# PPP2R5D – Serine/threonine-protein phosphatase 2A 56 kDa regulatory subunit in Bos taurus

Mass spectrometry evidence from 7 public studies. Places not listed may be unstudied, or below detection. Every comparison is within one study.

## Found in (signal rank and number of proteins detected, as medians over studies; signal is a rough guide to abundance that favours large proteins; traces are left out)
arcuate nucleus [#840 of 4300 (1 study)]
granulosa cells [#1000 of 4100 (1 study)]
myoblasts [#1500 of 4800 (1 study)]
submandibular gland [#1600 of 3100 (1 study)]
blastocyst [#1400 of 2300 (1 study)]
rumen epithelium [#1800 of 3000 (1 study)]
anterior pituitary [#2300 of 3800 (1 study)]